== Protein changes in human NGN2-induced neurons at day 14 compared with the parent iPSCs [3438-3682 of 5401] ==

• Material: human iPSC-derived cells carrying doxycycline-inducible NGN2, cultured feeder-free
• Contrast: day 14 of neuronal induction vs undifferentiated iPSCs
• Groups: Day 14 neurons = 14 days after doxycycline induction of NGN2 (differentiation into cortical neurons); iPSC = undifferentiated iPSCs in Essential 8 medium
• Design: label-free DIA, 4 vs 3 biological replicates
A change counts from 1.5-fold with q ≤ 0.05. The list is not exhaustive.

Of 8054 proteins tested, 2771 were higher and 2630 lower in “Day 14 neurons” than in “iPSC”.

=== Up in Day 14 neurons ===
• MAGED4 (Melanoma-associated antigen D4) [2.4-fold]
• MARCHF5 (E3 ubiquitin-protein ligase MARCHF5) [2.4-fold]
• RABL2A (Rab-like protein 2A) [2.4-fold]
• AAK1 (AP2-associated protein kinase 1) [2.4-fold]
• TMEM59L (Transmembrane protein 59-like) [2.4-fold]
• GOLGA3 (Golgin subfamily A member 3) [2.4-fold]
• VPS41 (Vacuolar protein sorting-associated protein 41 homolog) [2.4-fold]
• ACVR1B (Activin receptor type-1B) [2.4-fold]
• CENPB (Major centromere autoantigen B) [2.4-fold]
• MTMR1 (Phosphatidylinositol-3-phosphate phosphatase MTMR1) [2.4-fold]
• ABCB10 (ATP-binding cassette sub-family B member 10, mitochondrial) [2.4-fold]
• RALGAPB (Ral GTPase-activating protein subunit beta) [2.4-fold]
• VAV3 (Guanine nucleotide exchange factor VAV3) [2.4-fold]
• NF2 (Merlin) [2.4-fold]
• EHBP1 (EH domain-binding protein 1) [2.3-fold]
• TUSC3 (Dolichyl-diphosphooligosaccharide--protein glycosyltransferase subunit TUSC3) [2.3-fold]
• KAT6B (Histone acetyltransferase KAT6B) [2.3-fold]
• ATP5MK (ATP synthase F(0) complex subunit k, mitochondrial) [2.3-fold]
• STMN1 (Stathmin) [2.3-fold]
• RBSN (Rabenosyn-5) [2.3-fold]
• NEK1 (Serine/threonine-protein kinase Nek1) [2.3-fold]
• HACE1 (E3 ubiquitin-protein ligase HACE1) [2.3-fold]
• PIN1 (Peptidyl-prolyl cis-trans isomerase NIMA-interacting 1) [2.3-fold]
• STAMBPL1 (AMSH-like protease) [2.3-fold]
• RTL8A (Retrotransposon Gag-like protein 8A) [2.3-fold]
• GBA2 (Non-lysosomal glucosylceramidase) [2.3-fold]
• NDUFC2 (NADH dehydrogenase [ubiquinone] 1 subunit C2) [2.3-fold]
• CYB5R3 (NADH-cytochrome b5 reductase 3) [2.3-fold]
• TMEM222 (Transmembrane protein 222) [2.3-fold]
• ABCA1 (Phospholipid-transporting ATPase ABCA1) [2.3-fold]
• NDUFA10 (NADH dehydrogenase [ubiquinone] 1 alpha subcomplex subunit 10, mitochondrial) [2.3-fold]
• RTCA (RNA 3'-terminal phosphate cyclase) [2.3-fold]
• PDHX (Pyruvate dehydrogenase protein X component, mitochondrial) [2.3-fold]
• GNAI2 (Guanine nucleotide-binding protein G(i) subunit alpha-2) [2.3-fold]
• RNF139 (E3 ubiquitin-protein ligase RNF139) [2.3-fold]
• BRAF (Serine/threonine-protein kinase B-raf) [2.3-fold]
• NR6A1 (Nuclear receptor subfamily 6 group A member 1) [2.3-fold]
• DGKD (Diacylglycerol kinase delta) [2.3-fold]
• PPM1F (Protein phosphatase 1F) [2.3-fold]
• RALA (Ras-related protein Ral-A) [2.3-fold]
• NDUFS3 (NADH dehydrogenase [ubiquinone] iron-sulfur protein 3, mitochondrial) [2.3-fold]
• PLGRKT (Plasminogen receptor (KT)) [2.3-fold]
• LRRC49 (Leucine-rich repeat-containing protein 49) [2.3-fold]
• GNA13 (Guanine nucleotide-binding protein subunit alpha-13) [2.3-fold]
• CD81 (CD81 antigen) [2.3-fold]
• TMEM11 (Transmembrane protein 11, mitochondrial) [2.3-fold]
• KIAA1549 (UPF0606 protein KIAA1549) [2.3-fold]
• DLD (Dihydrolipoyl dehydrogenase, mitochondrial) [2.3-fold]
• MCF2L (Guanine nucleotide exchange factor DBS) [2.3-fold]
• COX6A1 (Cytochrome c oxidase subunit 6A1, mitochondrial) [2.3-fold]
• WASH3P/WASH2P (Putative WAS protein family homolog 3) [2.3-fold]
• ANXA2 (Annexin A2) [2.3-fold]
• YIF1A (Protein YIF1A) [2.3-fold]
• PDE4DIP (Myomegalin) [2.3-fold]
• SDCCAG8 (Serologically defined colon cancer antigen 8) [2.3-fold]
• ATP5MF (ATP synthase F(0) complex subunit f, mitochondrial) [2.3-fold]
• BICD1 (Protein bicaudal D homolog 1) [2.3-fold]
• WASHC4 (WASH complex subunit 4) [2.3-fold]
• ATP13A2 (Polyamine-transporting ATPase 13A2) [2.3-fold]
• MTFR1L (Mitochondrial fission regulator 1-like) [2.3-fold]
• TES (Testin) [2.3-fold]
• SPATA33 (Spermatogenesis-associated protein 33) [2.3-fold]
• PPME1 (Protein phosphatase methylesterase 1) [2.3-fold]
• GNPDA2 (Glucosamine-6-phosphate deaminase 2) [2.3-fold]
• ACOX3 (Peroxisomal acyl-coenzyme A oxidase 3) [2.3-fold]
• ASRGL1 (Isoaspartyl peptidase/L-asparaginase) [2.3-fold]
• TRAPPC6B (Trafficking protein particle complex subunit 6B) [2.3-fold]
• SETD1B (Histone-lysine N-methyltransferase SETD1B) [2.3-fold]
• RRAGD (Ras-related GTP-binding protein D) [2.3-fold]
• VTI1A (Vesicle transport through interaction with t-SNAREs homolog 1A) [2.3-fold]
• PITRM1 (Presequence protease, mitochondrial) [2.3-fold]
• ZNF664 (Zinc finger protein 664) [2.3-fold]
• CUL5 (Cullin-5) [2.3-fold]
• DCTN2 (Dynactin subunit 2) [2.3-fold]
• C12orf57 (Protein C10) [2.3-fold]
• MAN2C1 (Alpha-mannosidase 2C1) [2.3-fold]
• ADD2 (Beta-adducin) [2.3-fold]
• ECHS1 (Enoyl-CoA hydratase, mitochondrial) [2.3-fold]
• SIRPA (Tyrosine-protein phosphatase non-receptor type substrate 1) [2.3-fold]
• NDUFB9 (NADH dehydrogenase [ubiquinone] 1 beta subcomplex subunit 9) [2.3-fold]
• VPS35L (VPS35 endosomal protein-sorting factor-like) [2.3-fold]
• AP2A2 (AP-2 complex subunit alpha-2) [2.3-fold]
• ITGA3 (Integrin alpha-3) [2.3-fold]
• VPS26C (Vacuolar protein sorting-associated protein 26C) [2.3-fold]
• ATP6V1D (V-type proton ATPase subunit D) [2.3-fold]
• DVL1 (Segment polarity protein dishevelled homolog DVL-1) [2.2-fold]
• SLC27A1 (Long-chain fatty acid transport protein 1) [2.2-fold]
• DNM1L (Dynamin-1-like protein) [2.2-fold]
• RBFOX2 (RNA binding protein fox-1 homolog 2) [2.2-fold]
• CHST12 (Carbohydrate sulfotransferase 12) [2.2-fold]
• ATP6V1C1 (V-type proton ATPase subunit C 1) [2.2-fold]
• SERPINB8 (Serpin B8) [2.2-fold]
• ERO1A (ERO1-like protein alpha) [2.2-fold]
• RAP2C (Ras-related protein Rap-2c) [2.2-fold]
• COMMD8 (COMM domain-containing protein 8) [2.2-fold]
• BORCS5 (BLOC-1-related complex subunit 5) [2.2-fold]
• CLDND1 (Claudin domain-containing protein 1) [2.2-fold]
• FBXO42 (F-box only protein 42) [2.2-fold]
• MSI2 (RNA-binding protein Musashi homolog 2) [2.2-fold]
• ABLIM1 (Actin-binding LIM protein 1) [2.2-fold]
• SOAT1 (Sterol O-acyltransferase 1) [2.2-fold]
• PRXL2B (Prostamide/prostaglandin F synthase) [2.2-fold]
• HNRNPH2 (Heterogeneous nuclear ribonucleoprotein H2) [2.2-fold]
• RAB40C (Ras-related protein Rab-40C) [2.2-fold]
• ANKMY2 (Ankyrin repeat and MYND domain-containing protein 2) [2.2-fold]
• GRHPR (Glyoxylate reductase/hydroxypyruvate reductase) [2.2-fold]
• SLC25A44 (Solute carrier family 25 member 44) [2.2-fold]
• ATP5F1C (ATP synthase F(1) complex subunit gamma, mitochondrial) [2.2-fold]
• HDHD2 (Haloacid dehalogenase-like hydrolase domain-containing protein 2) [2.2-fold]
• CPT2 (Carnitine O-palmitoyltransferase 2, mitochondrial) [2.2-fold]
• MEGF8 (Multiple epidermal growth factor-like domains protein 8) [2.2-fold]
• SLC44A2 (Choline transporter-like protein 2) [2.2-fold]
• SNX17 (Sorting nexin-17) [2.2-fold]
• RAB27A (Ras-related protein Rab-27A) [2.2-fold]
• FBXW9 (F-box/WD repeat-containing protein 9) [2.2-fold]
• SIRT3 (NAD-dependent protein deacetylase sirtuin-3, mitochondrial) [2.2-fold]
• TTC9 (Tetratricopeptide repeat protein 9A) [2.2-fold]
• MMAB (Corrinoid adenosyltransferase MMAB) [2.2-fold]
• UBR3 (E3 ubiquitin-protein ligase UBR3) [2.2-fold]
• COMMD9 (COMM domain-containing protein 9) [2.2-fold]
• NDUFC1 (NADH dehydrogenase [ubiquinone] 1 subunit C1, mitochondrial) [2.2-fold]
• ZSCAN26 (Zinc finger and SCAN domain-containing protein 26) [2.2-fold]

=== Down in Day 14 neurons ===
• EIF3D (Eukaryotic translation initiation factor 3 subunit D) [2.1-fold]
• GMPS (GMP synthase [glutamine-hydrolyzing]) [2.1-fold]
• USF2 (Upstream stimulatory factor 2) [2.1-fold]
• PPFIBP1 (Liprin-beta-1) [2.1-fold]
• NOL10 (Nucleolar protein 10) [2.1-fold]
• CNOT2 (CCR4-NOT transcription complex subunit 2) [2.1-fold]
• PHLPP1 (PH domain leucine-rich repeat-containing protein phosphatase 1) [2.1-fold]
• UBE2G2 (Ubiquitin-conjugating enzyme E2 G2) [2.1-fold]
• HEBP1 (Heme-binding protein 1) [2.1-fold]
• PYM1 (Partner of Y14 and mago) [2.1-fold]
• OSBPL10 (Oxysterol-binding protein-related protein 10) [2.1-fold]
• PPM1G (Protein phosphatase 1G) [2.1-fold]
• CSDE1 (Cold shock domain-containing protein E1) [2.1-fold]
• EIF2AK4 (eIF-2-alpha kinase GCN2) [2.1-fold]
• RPL19 (Large ribosomal subunit protein eL19) [2.1-fold]
• SF3A3 (Splicing factor 3A subunit 3) [2.1-fold]
• PRMT1 (Protein arginine N-methyltransferase 1) [2.1-fold]
• PTER (N-acetyltaurine hydrolase) [2.1-fold]
• IPO4 (Importin-4) [2.1-fold]
• PDCD11 (Protein RRP5 homolog) [2.1-fold]
• THOC1 (THO complex subunit 1) [2.1-fold]
• AHCTF1 (Protein ELYS) [2.1-fold]
• TBL3 (Transducin beta-like protein 3) [2.1-fold]
• DNAJC7 (DnaJ homolog subfamily C member 7) [2.1-fold]
• RPS20 (Small ribosomal subunit protein uS10) [2.1-fold]
• MAX (Protein max) [2.1-fold]
• B3GNT2 (N-acetyllactosaminide beta-1,3-N-acetylglucosaminyltransferase 2) [2.1-fold]
• IMP4 (U3 small nucleolar ribonucleoprotein protein IMP4) [2.1-fold]
• RWDD1 (RWD domain-containing protein 1) [2.1-fold]
• UPP1 (Uridine phosphorylase 1) [2.1-fold]
• GIGYF2 (GRB10-interacting GYF protein 2) [2.1-fold]
• BMPR1A (Bone morphogenetic protein receptor type-1A) [2.1-fold]
• GTPBP4 (GTP-binding protein 4) [2.1-fold]
• SRRM2 (Serine/arginine repetitive matrix protein 2) [2.1-fold]
• JPT2 (Jupiter microtubule associated homolog 2) [2.1-fold]
• TRIM65 (E3 ubiquitin-protein ligase TRIM65) [2.1-fold]
• NFRKB (Nuclear factor related to kappa-B-binding protein) [2.1-fold]
• ERBIN (Erbin) [2.1-fold]
• RPS5 (Small ribosomal subunit protein uS7) [2.1-fold]
• DHX8 (ATP-dependent RNA helicase DHX8) [2.1-fold]
• PPIE (Peptidyl-prolyl cis-trans isomerase E) [2.1-fold]
• MFAP1 (Microfibrillar-associated protein 1) [2.1-fold]
• IPO5 (Importin-5) [2.1-fold]
• INF2 (Inverted formin-2) [2.1-fold]
• MIER1 (Mesoderm induction early response protein 1) [2.1-fold]
• SLC4A2 (Anion exchange protein 2) [2.1-fold]
• ZMYM2 (Zinc finger MYM-type protein 2) [2.1-fold]
• INPPL1 (Phosphatidylinositol 3,4,5-trisphosphate 5-phosphatase 2) [2.1-fold]
• FUBP3 (Far upstream element-binding protein 3) [2.1-fold]
• SUPT16H (FACT complex subunit SPT16) [2.1-fold]
• MRM3 (rRNA methyltransferase 3, mitochondrial) [2.1-fold]
• PCID2 (PCI domain-containing protein 2) [2.1-fold]
• EXOSC1 (Exosome complex component CSL4) [2.1-fold]
• COMT (Catechol O-methyltransferase) [2.1-fold]
• URB2 (Unhealthy ribosome biogenesis protein 2 homolog) [2.1-fold]
• ZNF691 (Zinc finger protein 691) [2.1-fold]
• BSG (Basigin) [2.1-fold]
• TOPORS (E3 ubiquitin-protein ligase Topors) [2.1-fold]
• PNISR (Arginine/serine-rich protein PNISR) [2.1-fold]
• CIR1 (Corepressor interacting with RBPJ 1) [2.1-fold]
• EED (Polycomb protein EED) [2.1-fold]
• PFAS (Phosphoribosylformylglycinamidine synthase) [2.1-fold]
• RPAP3 (RNA polymerase II-associated protein 3) [2.1-fold]
• ALKBH1 (Nucleic acid dioxygenase ALKBH1) [2.1-fold]
• CMC2 (COX assembly mitochondrial protein 2 homolog) [2.1-fold]
• DSN1 (Kinetochore-associated protein DSN1 homolog) [2.1-fold]
• SIN3A (Paired amphipathic helix protein Sin3a) [2.1-fold]
• PRRC1 (Protein PRRC1) [2.1-fold]
• TPM3 (Tropomyosin alpha-3 chain) [2.1-fold]
• ESS2 (Splicing factor ESS-2 homolog) [2.1-fold]
• ACIN1 (Apoptotic chromatin condensation inducer in the nucleus) [2.1-fold]
• ATAD2 (ATPase family AAA domain-containing protein 2) [2.1-fold]
• KEAP1 (Kelch-like ECH-associated protein 1) [2.1-fold]
• ENSA (Alpha-endosulfine) [2.1-fold]
• RPS7 (Small ribosomal subunit protein eS7) [2.1-fold]
• PUM1 (Pumilio homolog 1) [2.1-fold]
• ZNF609 (Zinc finger protein 609) [2.1-fold]
• TRMT13 (tRNA:m(4)X modification enzyme TRM13 homolog) [2.1-fold]
• CFAP97 (Cilia- and flagella-associated protein 97) [2.1-fold]
• PCF11 (Pre-mRNA cleavage complex 2 protein Pcf11) [2.1-fold]
• FAM32A (Protein FAM32A) [2.1-fold]
• PDZD4 (PDZ domain-containing protein 4) [2.1-fold]
• PIH1D1 (PIH1 domain-containing protein 1) [2.1-fold]
• DALRD3 (DALR anticodon-binding domain-containing protein 3) [2.1-fold]
• DNPEP (Aspartyl aminopeptidase) [2.1-fold]
• ZC3H4 (Zinc finger CCCH domain-containing protein 4) [2.1-fold]
• TRIM11 (E3 ubiquitin-protein ligase TRIM11) [2.1-fold]
• TP53BP2 (Apoptosis-stimulating of p53 protein 2) [2.1-fold]
• PABPC1 (Polyadenylate-binding protein 1) [2.1-fold]
• RBM28 (RNA-binding protein 28) [2.1-fold]
• AATF (Protein AATF) [2.1-fold]
• ABCE1 (ATP-binding cassette sub-family E member 1) [2.1-fold]
• RPL37A (Large ribosomal subunit protein eL43) [2.1-fold]
• LEO1 (RNA polymerase-associated protein LEO1) [2.1-fold]
• MOB1B (MOB kinase activator 1B) [2.1-fold]
• SSNA1 (Microtubule nucleation factor SSNA1) [2.1-fold]
• RPS18 (Small ribosomal subunit protein uS13) [2.1-fold]
• SNRNP40 (U5 small nuclear ribonucleoprotein 40 kDa protein) [2.1-fold]
• NRBF2 (Nuclear receptor-binding factor 2) [2.1-fold]
• LSM12 (Protein LSM12) [2.1-fold]
• CAST (Calpastatin) [2.1-fold]
• FLVCR1 (Choline/ethanolamine transporter FLVCR1) [2.1-fold]
• UGGT2 (UDP-glucose:glycoprotein glucosyltransferase 2) [2.1-fold]
• GATAD2B (Transcriptional repressor p66-beta) [2.1-fold]
• SNRNP70 (U1 small nuclear ribonucleoprotein 70 kDa) [2.1-fold]
• TCF20 (Transcription factor 20) [2.1-fold]
• UCK1 (Uridine-cytidine kinase 1) [2.1-fold]
• YY1 (Transcriptional repressor protein YY1) [2.1-fold]
• ZBTB21 (Zinc finger and BTB domain-containing protein 21) [2.1-fold]
• CDC5L (Cell division cycle 5-like protein) [2-fold]
• RPA1 (Replication protein A 70 kDa DNA-binding subunit) [2-fold]
• SLC9A8 (Sodium/hydrogen exchanger 8) [2-fold]
• RNF169 (E3 ubiquitin-protein ligase RNF169) [2-fold]
• UHRF2 (E3 ubiquitin-protein ligase UHRF2) [2-fold]
• POLDIP3 (Polymerase delta-interacting protein 3) [2-fold]
• MREG (Melanoregulin) [2-fold]
• RPS15 (Small ribosomal subunit protein uS19) [2-fold]
• FCHO2 (F-BAR domain only protein 2) [2-fold]
• LUC7L (Putative RNA-binding protein Luc7-like 1) [2-fold]
• SARNP (SAP domain-containing ribonucleoprotein) [2-fold]
• RPS25 (Small ribosomal subunit protein eS25) [2-fold]
• PTPN12 (Tyrosine-protein phosphatase non-receptor type 12) [2-fold]
• PCBP1 (Poly(rC)-binding protein 1) [2-fold]